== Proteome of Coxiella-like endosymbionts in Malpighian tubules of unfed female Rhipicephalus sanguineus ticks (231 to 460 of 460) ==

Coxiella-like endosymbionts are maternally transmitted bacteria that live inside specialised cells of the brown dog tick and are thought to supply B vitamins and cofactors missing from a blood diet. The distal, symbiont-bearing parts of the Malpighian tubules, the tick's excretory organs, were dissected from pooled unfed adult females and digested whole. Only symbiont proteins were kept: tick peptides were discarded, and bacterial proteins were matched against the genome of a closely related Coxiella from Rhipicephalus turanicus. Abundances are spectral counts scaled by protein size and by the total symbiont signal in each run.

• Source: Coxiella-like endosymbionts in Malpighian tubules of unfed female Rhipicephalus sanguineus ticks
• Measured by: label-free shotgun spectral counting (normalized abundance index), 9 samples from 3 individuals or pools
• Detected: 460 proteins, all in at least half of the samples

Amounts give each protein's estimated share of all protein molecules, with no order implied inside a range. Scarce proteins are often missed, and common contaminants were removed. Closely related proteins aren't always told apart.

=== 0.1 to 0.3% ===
aroA (3-phosphoshikimate 1-carboxyvinyltransferase); aspC (Aspartate aminotransferase); atpH (ATP synthase F1, delta subunit); carB (Carbamoyl-phosphate synthase large chain); CleRT_05120 (ABC transporter maintaining OM lipid asymmetry, anchored periplasmic binding protein MlaD); CleRT_08880 (ATP/GTP hydrolase); CleRT_10880 (Beta-lactamase family protein); CleRT_12970 (Putative endoribonuclease L-PSP); CleRT_15490 (Uncharacterized protein); gatA (Glutamyl-tRNA(Gln) amidotransferase subunit A); gatB (Aspartyl/glutamyl-tRNA(Asn/Gln) amidotransferase subunit B); gltX2 (Glutamate--tRNA ligase 2); guaB (Inosine-5'-monophosphate dehydrogenase); gvcT (Aminomethyltransferase); hmgA (3-hydroxy-3-methylglutaryl-coenzyme A reductase); hslV (ATP-dependent protease subunit HslV).
lolC (Lipoprotein releasing system transmembrane protein); lolD (Lipoprotein releasing system ATP-binding protein); lon (Lon protease); nadE (Glutamine-dependent NAD(+) synthetase); ndk (Nucleoside diphosphate kinase); prlC (Oligopeptidase A); purA (Adenylosuccinate synthetase); recR (Recombination protein RecR); rplL (50S ribosomal protein L7/L12); rpmG (LSU ribosomal protein L33P); sdhB (Succinate dehydrogenase iron-sulfur protein); secB (Protein-export protein SecB); serC (Phosphoserine aminotransferase); suhB (Myo-inositol-1(Or 4)-monophosphatase); tmk (Thymidylate kinase); yidC (Membrane protein insertase YidC).

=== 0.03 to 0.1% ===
acnA (Aconitate hydratase 1); adk (Adenylate kinase); ahcY (Adenosylhomocysteinase); alr (Alanine racemase); argS (Arginine--tRNA ligase); aroB (3-dehydroquinate synthase); aroE (Shikimate dehydrogenase); asd (Aspartate-semialdehyde dehydrogenase); bioC (Malonyl-CoA O-methyltransferase BioC); carA (Carbamoyl-phosphate synthase small chain); CleRT_00990 (Lysine 2,3-aminomutase); CleRT_01390 (Amino acid permease); CleRT_02260 (Peptidoglycan-specific endopeptidase, M23 family).
CleRT_03080 (Prolyl oligopeptidase family protein); CleRT_03090 (putative cytosolic protein); CleRT_03100 (Rhodanese-related sulfurtransferase); CleRT_04580 (Glycosyl transferases group 1 domain protein); CleRT_05040 (Ribosome-associated factor Y); CleRT_05320 (Branched-chain amino acid aminotransferase); CleRT_05340 (Para-aminobenzoate synthase, subunit I); CleRT_07740 (Rare lipoprotein B); CleRT_07820 (Amino acid permease); CleRT_07940 (putative cytosolic protein); CleRT_08100 (ATP-dependent nuclease subunit A); CleRT_08170 (RmuC family protein); CleRT_08490 (Putative 3-methyladenine DNA glycosylase).
CleRT_08780 (Hypoxanthine-guanine phosphoribosyltransferase); CleRT_10650 (UDP-N-acetyl-D-galactosamine 6-dehydrogenase); CleRT_10780 (Nucleotide-sugar aminotransferase); CleRT_10900 (Acriflavin resistance periplasmic protein); CleRT_10970 (Multidrug resistance protein A); CleRT_11370 (FeS assembly protein SufB); CleRT_11550 (Putative DNA-binding protein); CleRT_11690 (Phosphatase); CleRT_11730 (Pyrophosphate--fructose 6-phosphate 1-phosphotransferase); CleRT_11910 (Oligoketide cyclase/lipid transport protein); CleRT_12540 (Farnesyl pyrophosphate synthetase); CleRT_13290 (Short-chain alcohol dehydrogenase); CleRT_14160 (Uncharacterized protein).
CleRT_14480 (Peptidase, M20/M25/M40 family); CleRT_14780 (5-formyltetrahydrofolate cyclo-ligase); CleRT_14810 (Rhodanese-related sulfurtransferase); CleRT_14840 (Type I secretion outer membrane protein); CleRT_15020 (Non-canonical purine NTP pyrophosphatase); CleRT_15790 (Uncharacterized protein); CleRT_15920 (UPF0301 domain protein); CleRT_15930 (Putative Holliday junction resolvase); clpX (ATP-dependent Clp protease ATP-binding subunit ClpX); cmk (Cytidylate kinase); cptA (Carboxy-terminal processing protease); cyoA (Cytochrome O ubiquinol oxidase subunit II); cyoB (Cytochrome O ubiquinol oxidase subunit I).
cysQ (3'(2'),5'-bisphosphate nucleotidase); cysS (Cysteine--tRNA ligase); dedD (Cell division related protein); deoC (Deoxyribose-phosphate aldolase); dnaB (Replicative DNA helicase); dnaG (DNA primase); dnaZX (DNA polymerase III subunit gamma/tau); efp (Elongation factor P); engA; era; fabD (Malonyl CoA-acyl carrier protein transacylase); fabG (3-oxoacyl-); fabH (3-oxoacyl-).
folB (Dihydroneopterin aldolase); folP (Dihydropteroate synthase); ftsY (Signal recognition particle receptor FtsY); fumC (Fumarate hydratase class II); galU (UTP--glucose-1-phosphate uridylyltransferase); gltX (Glutamate--tRNA ligase); glyA (Serine hydroxymethyltransferase); glyS (Glycine--tRNA ligase beta subunit); gmhA (Phosphoheptose isomerase); gpsA (Glycerol-3-phosphate dehydrogenase); guaA (GMP synthase); hisS (Histidine--tRNA ligase); holA (DNA polymerase III, delta subunit).
ileS (Isoleucine--tRNA ligase); infC (Translation initiation factor IF-3); kdsD (Arabinose 5-phosphate isomerase); lipA (Lipoyl synthase); lipB (Octanoyltransferase); lolA (Outer-membrane lipoprotein carrier protein); mdh (Malate dehydrogenase); metG (Methionine--tRNA ligase); miaB ((Dimethylallyl)adenosine tRNA methylthiotransferase MiaB); msbA (Phospholipid-lipopolysaccharide ABC transporter); mtaD (5-methylthioadenosine/S-adenosylhomocysteine deaminase); murA (UDP-N-acetylglucosamine 1-carboxyvinyltransferase); murF (UDP-N-acetylmuramoyl-tripeptide--D-alanyl-D-alanine ligase).
nrdB (Ribonucleoside-diphosphate reductase subunit beta); nth (Endonuclease III); nuoB (NADH-quinone oxidoreductase subunit B); nuoF (NADH-quinone oxidoreductase subunit F); nuoI (NADH-quinone oxidoreductase subunit I); obg; parA (Chromosome partitioning protein); parC (DNA topoisomerase IV, A subunit); pcnB (Poly(A) polymerase); pdxA (4-hydroxythreonine-4-phosphate dehydrogenase); pdxB (Erythronate-4-phosphate dehydrogenase); pdxH (Pyridoxine/pyridoxamine 5'-phosphate oxidase); pepN (Aminopeptidase N).
pheS (Phenylalanine--tRNA ligase alpha subunit); phoB (Phosphate regulon transcriptional regulatory protein); phoR (Phosphate regulon sensor protein); plsX (Phosphate acyltransferase); pmbA (PmbA protein); polA (DNA polymerase I); ppa (Inorganic pyrophosphatase); proC (Pyrroline-5-carboxylate reductase); psd (Phosphatidylserine decarboxylase proenzyme); pth (Peptidyl-tRNA hydrolase); purB (Adenylosuccinate lyase); pyrE (Orotate phosphoribosyltransferase); pyrF (Orotidine 5'-phosphate decarboxylase).
rbfA (Ribosome-binding factor A); recJ (Single-stranded-DNA-specific exonuclease); rfaF (ADP-heptose--LPS heptosyltransferase II); rfbA (Mannose-6-phosphate isomerase); ribD (Diaminohydroxyphosphoribosylaminopyrimidine deaminase); rnhA (Ribonuclease H); rpiA (Ribose-5-phosphate isomerase A); rplO (50S ribosomal protein L15); rpmB (50S ribosomal protein L28); rpoD (RNA polymerase sigma factor); rpsB (30S ribosomal protein S2); sda (L-serine dehydratase); secA (Protein translocase subunit SecA).
secY (Protein translocase subunit SecY); serS (Serine--tRNA ligase); spoT (GTP pyrophosphokinase); sufS (Cysteine desulfurase); thrS (Threonine--tRNA ligase); tig (Trigger factor); tkt (Transketolase); tldD (Protease TldD); trmE (tRNA modification GTPase MnmE); trxB (Thioredoxin reductase); ubiB (putative ubiquinone biosynthesis protein UbiB); ubiE (Ubiquinone/menaquinone biosynthesis methyltransferase ubiE); uppS (Ditrans,polycis-undecaprenyl-diphosphate synthase ((2E,6E)-farnesyl-diphosphate specific)).
uvrA (UvrABC system protein A); uvrB (UvrABC system protein B); uvrD (DNA helicase II); valS (Valine--tRNA ligase); xapA (Purine nucleoside phosphorylase); xth (Exodeoxyribonuclease III); ychF (GTP-binding protein, probable translation factor).

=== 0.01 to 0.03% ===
addB (ATP-dependent nuclease subunit B); apaH (Bis(5'-nucleosyl)-tetraphosphatase, symmetrical); asnB1 (Asparagine synthetase); aspS (Aspartate--tRNA ligase); atpB (ATP synthase F0, A subunit); CleRT_02340 (Uncharacterized protein); CleRT_03350 (Transporter, MFS superfamily); CleRT_04500 (Riboflavin transporter); CleRT_04840 (Agmatinase); CleRT_07910 (Pyridine nucleotide-disulfide oxidoreductase family protein); CleRT_10760 (Asparagine synthetase); CleRT_10850 (putative membrane spanning protein); CleRT_10890 (Acriflavin resistance plasma membrane protein); CleRT_13880 (Outer membrane protein, OMP85 family protein); CleRT_13890 (putative outer membrane protein); CleRT_14730 (Ubiquinone biosynthesis hydroxylase, UbiH/UbiF/VisC/COQ6 family); CleRT_14750 (Xaa-Pro aminopeptidase); ddl (D-alanine--D-alanine ligase); dnaE (DNA polymerase III alpha subunit).
folC (Folylpolyglutamate synthase); folD (Bifunctional protein FolD); gidA (tRNA uridine 5-carboxymethylaminomethyl modification enzyme MnmG); glmM (Phosphoglucosamine mutase); gshB (Glutathione synthetase); kdtA (3-deoxy-D-manno-octulosonic-acid transferase); leuA (Hydroxymethylglutaryl-CoA lyase); mutS (DNA mismatch repair protein MutS); ostA (LPS-assembly protein LptD); parB (Chromosome partitioning protein); prfC (Peptide chain release factor 3); priA (Primosomal protein N); pyrG (CTP synthase); recG (ATP-dependent DNA helicase); smc (Chromosome partition protein Smc); sufD (FeS assembly protein SufD); tdh (L-threonine 3-dehydrogenase); tilS (tRNA(Ile)-lysidine synthase); topA (DNA topoisomerase).
tppB (Di-/tripeptide transporter); ugd (UDP-glucose 6-dehydrogenase); visC (2-polyprenyl-6-methoxyphenol hydroxylase).

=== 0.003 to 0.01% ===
CleRT_03540 (Uncharacterized protein); glmS (Glutamine--fructose-6-phosphate aminotransferase); glmU (Bifunctional protein GlmU); parE (Topoisomerase IV subunit B); prfA (Peptide chain release factor 1); ptsP (Phosphoenolpyruvate-protein phosphotransferase); secD (Protein translocase subunit SecD).